# Lipids of blood plasma from a lean db/m control mouse, negative-ion LC-MS

Plasma was collected from a db/m mouse, the lean heterozygous control for the db/db leptin receptor-mutant model of type 2 diabetes. Lipids were analysed by reversed-phase LC-MS in negative ion mode, which detects free fatty acids well.

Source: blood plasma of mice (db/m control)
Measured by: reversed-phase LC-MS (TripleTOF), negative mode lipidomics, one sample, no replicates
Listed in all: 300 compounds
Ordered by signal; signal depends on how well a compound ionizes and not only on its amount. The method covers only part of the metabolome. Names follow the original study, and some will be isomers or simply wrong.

FA 16:0
FA 18:1
FA 18:0
FA 18:2
Arachidonic acid
PC 34:2
FA 20:0
FA 20:1
PC 36:2
PC 38:6
PC 34:1
LPE 22:6
PC 36:3
PC 38:5
FA 20:2
PI 38:4
FA 22:1
PC 38:4
PC 36:5
PC 36:4
PE 38:6
PC 40:6
LPE 20:4
PC 38:3
FA 22:0
FA 24:1
PC 36:1
PE P-38:6
PC 34:3
PC 40:9
LPE 18:0
PE P-40:4
PE P-38:5
LPE 18:2
PE 40:6
PE 38:4
PI 38:3
FA 24:0
PC 38:7
PA 40:5
LPE 16:0
PI 36:4
PE 38:5
PC 38:2
PC 32:0
PC 35:2
PE P-40:5
PE 36:2
PE P-38:4
PE P-40:6
PE P-36:4
PC 40:7
LPE 18:1
PA 40:4
PI 38:5
PE 36:4
LPE 22:5
PC 33:2
FA 22:2
LPE 20:5
PE P-42:5
PC 40:8
PE P-36:2
PE 40:5
PE P-38:3
PC 37:6
CL 74:7
PC 32:1
PI 36:2
PE 34:2
PE P-42:6
PC 32:2
PG 36:0
PC 40:5
PE P-34:2
PI 36:3
PE 36:5
PE P-36:1
PE P-34:1
CL 74:9
PE 40:7
PC 35:1
CL 78:5
PE 36:3
LPE 20:3
PI 40:6
CL 74:5
PC 33:1
PE P-36:3
PE P-42:4
PE 38:3
PC 36:6
FA 22:3
PC 39:6
PC 37:4
PI 34:2
PC 35:3
PE 37:5
PC 40:4
PC 37:5
PS 40:4
PI 38:6
PC 42:10
PC 38:8
PC 38:1
PE P-38:2
PE 39:6
PI 40:5
PC 37:1
PC 35:4
PC 36:0
PE 36:1
PS 36:1
PC 40:3
PC 42:6
FA 24:2
PE P-36:5
PC 33:0
PC 30:0
PE 36:0
PE P-40:2
PE P-40:1
PC 41:6
PE 37:4
PS 46:10
PG 33:0
PE 38:7
PC 42:9
PC 42:5
PI 34:1
CL 78:13
PC 34:4
PE P-34:0
FA 24:3
PG 38:4
PC 35:0
PC 42:2
PC 39:7
PS 35:1
PE 30:0
CL 76:1
PC 40:2
CL 74:3
PC 40:1
PS 40:1
CL 78:4
PI 36:1
PS 42:2
PE 42:1
PS 38:1
PG 36:4
PE P-32:0
PC 42:1
LPE 22:4
PC 44:2
PE 44:12
PC 29:0
LPE 16:1
PC 44:4
PE 42:6
CL 72:1
PC 42:3
PC 30:1
PC 44:12
PS 39:1
PS 40:2
PE 35:3
PE 35:1
PI 40:7
PC 42:4
PE 44:4
PE 42:10
PG 36:1
CL 80:13
CL 80:7
PC 44:3
PG 32:0
PC 42:11
CL 82:15
PC 31:0
CL 76:11
PE 42:9
PS 40:3
LPE 20:1
CL 76:7
PE 34:3
PS 38:4
PE 42:7
PS 36:2
PE 40:8
PG 44:12
PC 43:2
PE 39:7
PE 44:3
PE 32:1
PE P-32:1
PE 38:2
PA 42:1
CL 70:5
PC 44:11
PE 42:8
PE P-42:1
PC 44:5
PA 39:2
PE 40:4
PG 36:2
PA 36:1
CL 72:3
PG 40:7
PA 38:2
PA 38:3
PS 36:4
PG 40:8
PS 40:8
CL 70:7
PS 40:6
PC 28:0
PC 46:4
CL 74:11
PE 39:1
PE 34:1
PA 34:1
CL 82:5
PE 40:3
PE 43:1
PS 34:1
PC 41:1
PE 35:4
PE 42:2
PE 40:2
PE 32:0
PE 35:2
CL 82:17
PE 33:2
PG 36:3
LPE 24:0
PA 36:2
PS 44:11
PE 40:1
PG 34:1
CL 78:1
PG 44:11
CL 66:1
CL 76:12
PE 33:1
PE 42:3
PC 31:1
PG 42:9
PS 40:5
CL 72:7
PC 44:1
CL 72:8
CL 70:1
PS 38:6
PS 38:3
PG 38:6
PC 43:4
PG 40:6
PE 38:1
PC 40:0
CL 66:3
PC 46:1
PE 34:4
CL 86:13
PA 35:1
PC 39:1
CL 68:1
PC 41:2
PS 38:5
CL 72:6
PC 24:6
PG 34:2
CL 74:8
PC 43:1
PE 44:10
PA 40:6
PS 42:1
PE 41:1
PS 36:5
PE 40:9
PE 32:2
PS 42:10
PS 44:12
PS 42:6
PA 38:1
CL 72:5
PE 44:2
PS 38:2
PE 41:6
PS 36:3
PE P-33:1
PC 46:5
PA 44:1
PS 40:7
PA 39:0
PE 36:6
PE 42:11
PE 44:1
PE 37:1
PS 34:2

Free palmitic, oleic, stearic and linoleic acids lead the list, followed by linoleate-rich PC 34:2 and PC 36:2 typical of circulating lipoproteins. Free fatty acid levels can rise during blood handling, and feeding state is not stated.